== Mus musculus SWISS-PROT:Q86YZ3 ==

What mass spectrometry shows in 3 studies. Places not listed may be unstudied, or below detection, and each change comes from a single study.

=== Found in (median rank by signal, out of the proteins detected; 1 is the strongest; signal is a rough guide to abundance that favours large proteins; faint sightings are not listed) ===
  cerebrospinal fluid  #810 of 1900 (1 study)
  brain endothelial cells  #2800 of 7200 (1 study)
  hippocampal neurons  #4200 of 8000 (1 study)